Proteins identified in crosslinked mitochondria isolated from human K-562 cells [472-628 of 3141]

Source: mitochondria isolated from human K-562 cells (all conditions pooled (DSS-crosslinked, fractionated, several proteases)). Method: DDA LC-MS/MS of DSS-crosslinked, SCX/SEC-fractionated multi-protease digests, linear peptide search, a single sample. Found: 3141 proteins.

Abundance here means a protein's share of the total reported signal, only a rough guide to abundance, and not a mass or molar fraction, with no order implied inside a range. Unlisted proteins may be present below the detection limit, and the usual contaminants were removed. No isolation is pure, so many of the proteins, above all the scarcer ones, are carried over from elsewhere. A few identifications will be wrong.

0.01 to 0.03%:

| symbol | name |
| --- | --- |
| ACSF3 | Malonate--CoA ligase ACSF3, mitochondrial |
| ACSL1 | Long-chain-fatty-acid--CoA ligase 1 |
| ACSL4 | Long-chain-fatty-acid--CoA ligase 4 |
| AGPAT1 | 1-acyl-sn-glycerol-3-phosphate acyltransferase alpha |
| ALDH9A1 | 4-trimethylaminobutyraldehyde dehydrogenase |
| APMAP | Adipocyte plasma membrane-associated protein |
| ASAH1 | Acid ceramidase |
| ATP2B1 | Plasma membrane calcium-transporting ATPase 1 |
| ATP6V0A1 | V-type proton ATPase 116 kDa subunit a 1 |
| ATP6V1D | V-type proton ATPase subunit D |
| BCKDHA | 2-oxoisovalerate dehydrogenase subunit alpha, mitochondrial |
| BCKDK | Branched-chain alpha-ketoacid dehydrogenase kinase |
| CALU | Calumenin |
| CDKAL1 | Threonylcarbamoyladenosine tRNA methylthiotransferase |
| CHID1 | Chitinase domain-containing protein 1 |
| CHP1 | Calcineurin B homologous protein 1 |
| CLPP | ATP-dependent Clp protease proteolytic subunit, mitochondrial |
| CLPTM1L | Lipid scramblase CLPTM1L |
| CLTC | Clathrin heavy chain 1 |
| CMPK2 | UMP-CMP kinase 2, mitochondrial |
| CNP | 2',3'-cyclic-nucleotide 3'-phosphodiesterase |
| CNPY2 | Protein canopy homolog 2 |
| COX6C | Cytochrome c oxidase subunit 6C |
| CTSD | Cathepsin D |
| CYP51A1 | Lanosterol 14-alpha demethylase |
| DDOST | Dolichyl-diphosphooligosaccharide--protein glycosyltransferase 48 kDa subunit |
| DECR2 | Peroxisomal 2,4-dienoyl-CoA reductase [(3E)-enoyl-CoA-producing] |
| DNAJC19 | Mitochondrial import inner membrane translocase subunit TIM14 |
| ECHDC3 | Enoyl-CoA hydratase domain-containing protein 3, mitochondrial |
| ECI1 | Enoyl-CoA delta isomerase 1, mitochondrial |
| EEF1A1/EEF1A1P5 | Elongation factor 1-alpha 1 |
| EEF1A1P5/EEF1A1/EEF1A2 | Putative elongation factor 1-alpha-like 3 |
| EMC2 | ER membrane protein complex subunit 2 |
| ERAL1 | GTPase Era, mitochondrial |
| ERLIN2 | Erlin-2 |
| ETFDH | Electron transfer flavoprotein-ubiquinone oxidoreductase, mitochondrial |
| EXOC3L2 | Exocyst complex component 3-like protein 2 |
| FAHD2A/FAHD2B | Oxaloacetate tautomerase FAHD2A, mitochondrial |
| FAHD2B | Oxaloacetate tautomerase FAHD2B, mitochondrial |
| FAM20B | Glycosaminoglycan xylosylkinase |
| FASN | Fatty acid synthase |
| FASTKD2 | FAST kinase domain-containing protein 2, mitochondrial |
| FDFT1 | Squalene synthase |
| FLNA | Filamin-A |
| FSCN1 | Fascin |
| GALNT2 | Polypeptide N-acetylgalactosaminyltransferase 2 |
| GATB | Glutamyl-tRNA(Gln) amidotransferase subunit B, mitochondrial |
| GCAT | 2-amino-3-ketobutyrate coenzyme A ligase, mitochondrial |
| GLRX5 | Glutaredoxin-related protein 5, mitochondrial |
| GTPBP10 | GTP-binding protein 10 |
| H2AC20/H2AC18/H2AC14/… | Histone H2A type 2-C |
| H2BC12L/H2BC12/H2BC4/… | Histone H2B type F-S |
| HEXB | Beta-hexosaminidase subunit beta |
| HNRNPA2B1 | Heterogeneous nuclear ribonucleoproteins A2/B1 |
| HSDL2 | Hydroxysteroid dehydrogenase-like protein 2 |
| HSPA1B/HSPA1A | Heat shock 70 kDa protein 1B |
| ILVBL | 2-hydroxyacyl-CoA lyase 2 |
| KARS1 | Lysine--tRNA ligase |
| KRAS | GTPase KRas |
| KTN1 | Kinectin |
| LAMTOR1 | Ragulator complex protein LAMTOR1 |
| LARS2 | Leucine--tRNA ligase, mitochondrial |
| LIAS | Lipoyl synthase, mitochondrial |
| LIN7C | Protein lin-7 homolog C |
| LMAN2 | Vesicular integral-membrane protein VIP36 |
| LYRM7 | Complex III assembly factor LYRM7 |
| MCU | Calcium uniporter protein, mitochondrial |
| MESD | LRP chaperone MESD |
| MMGT1 | ER membrane protein complex subunit 5 |
| MRPL22 | Large ribosomal subunit protein uL22m |
| MRPL23 | Large ribosomal subunit protein uL23m |
| MRPL32 | Large ribosomal subunit protein bL32m |
| MRPL43 | Large ribosomal subunit protein mL43 |
| MRPL44 | Large ribosomal subunit protein mL44 |
| MRPL58 | Large ribosomal subunit protein mL62 |
| MRPS11 | Small ribosomal subunit protein uS11m |
| MRPS18C | Small ribosomal subunit protein bS18m |
| MRPS25 | Small ribosomal subunit protein mS25 |
| MRPS30 | Large ribosomal subunit protein mL65 |
| MRPS5 | Small ribosomal subunit protein uS5m |
| MYH9 | Myosin-9 |
| NBAS | NBAS subunit of NRZ tethering complex |
| NCL | Nucleolin |
| NDUFA6 | NADH dehydrogenase [ubiquinone] 1 alpha subcomplex subunit 6 |
| NDUFB7 | NADH dehydrogenase [ubiquinone] 1 beta subcomplex subunit 7 |
| NDUFC2 | NADH dehydrogenase [ubiquinone] 1 subunit C2 |
| NDUFS4 | NADH dehydrogenase [ubiquinone] iron-sulfur protein 4, mitochondrial |
| NDUFS7 | NADH dehydrogenase [ubiquinone] iron-sulfur protein 7, mitochondrial |
| NDUFV3 | NADH dehydrogenase [ubiquinone] flavoprotein 3, mitochondrial |
| NENF | Neudesin |
| NLN | Neurolysin, mitochondrial |
| NT5C3A | Cytosolic 5'-nucleotidase 3A |
| NUCB1 | Nucleobindin-1 |
| NUCB2 | Nucleobindin-2 |
| OCIAD1 | OCIA domain-containing protein 1 |
| OXSM | 3-oxoacyl-[acyl-carrier-protein] synthase, mitochondrial |
| PABPC1 | Polyadenylate-binding protein 1 |
| PALS2 | Protein PALS2 |
| PDF | Peptide deformylase, mitochondrial |
| PEX6 | Peroxisomal ATPase PEX6 |
| PGRMC1 | Membrane-associated progesterone receptor component 1 |
| PIGS | GPI-anchor transamidase component PIGS |
| PKP3 | Plakophilin-3 |
| PPIF | Peptidyl-prolyl cis-trans isomerase F, mitochondrial |
| PTPRC | Receptor-type tyrosine-protein phosphatase C |
| PUS1 | Pseudouridylate synthase 1 homolog |
| PYURF | Protein preY, mitochondrial |
| RAB11A/RAB11B | Ras-related protein Rab-11A |
| RAB11B/RAB11A | Ras-related protein Rab-11B |
| RAB14 | Ras-related protein Rab-14 |
| RAC1 | Ras-related C3 botulinum toxin substrate 1 |
| RALB | Ras-related protein Ral-B |
| RDH14 | Retinol dehydrogenase 14 |
| RHOT1 | Mitochondrial Rho GTPase 1 |
| RPL10A | Large ribosomal subunit protein uL1 |
| RPL21 | Large ribosomal subunit protein eL21 |
| RPL22 | Large ribosomal subunit protein eL22 |
| RPL28 | Large ribosomal subunit protein eL28 |
| RPL3 | Large ribosomal subunit protein uL3 |
| RPL5 | Large ribosomal subunit protein uL18 |
| RPL6 | Large ribosomal subunit protein eL6 |
| RPL7 | Large ribosomal subunit protein uL30 |
| RPLP0 | Large ribosomal subunit protein uL10 |
| RPS20 | Small ribosomal subunit protein uS10 |
| RPS27A/UBA52/UBB/… | Ubiquitin-ribosomal protein eS31 fusion protein |
| RPS3 | Small ribosomal subunit protein uS3 |
| RPS3A | Small ribosomal subunit protein eS1 |
| RPS7 | Small ribosomal subunit protein eS7 |
| RPS8 | Small ribosomal subunit protein eS8 |
| RPSA | Small ribosomal subunit protein uS2 |
| RPUSD3 | Mitochondrial mRNA pseudouridine synthase RPUSD3 |
| RTN4IP1 | NAD(P)H oxidoreductase RTN4IP1, mitochondrial |
| SEPTIN7 | Septin-7 |
| SLC25A10 | Mitochondrial dicarboxylate carrier |
| SLC25A12 | Electrogenic aspartate/glutamate antiporter SLC25A12, mitochondrial |
| SLC25A20 | Mitochondrial carnitine/acylcarnitine carrier protein |
| SLC25A21 | Mitochondrial 2-oxodicarboxylate carrier |
| SLC25A22 | Mitochondrial glutamate carrier 1 |
| SLC2A1 | Solute carrier family 2, facilitated glucose transporter member 1 |
| SLC2A3 | Solute carrier family 2, facilitated glucose transporter member 3 |
| SND1 | Staphylococcal nuclease domain-containing protein 1 |
| SPG7 | Mitochondrial inner membrane m-AAA protease component paraplegin |
| SPTLC1 | Serine palmitoyltransferase 1 |
| STOM | Stomatin |
| SUPV3L1 | ATP-dependent RNA helicase SUPV3L1, mitochondrial |
| TBL2 | Transducin beta-like protein 2 |
| TGFB1 | Transforming growth factor beta-1 proprotein |
| TIMM23/TIMM23B | Mitochondrial import inner membrane translocase subunit Tim23 |
| TMED4 | Transmembrane emp24 domain-containing protein 4 |
| TOMM20 | Mitochondrial import receptor subunit TOM20 homolog |
| TOMM7 | Mitochondrial import receptor subunit TOM7 homolog |
| TST | Thiosulfate sulfurtransferase |
| UQCC2 | Ubiquinol-cytochrome c reductase complex assembly factor 2 |
| VIM | Vimentin |
| VWA8 | von Willebrand factor A domain-containing protein 8 |
| YBX1 | Y-box-binding protein 1 |
| ZW10 | Centromere/kinetochore protein zw10 homolog |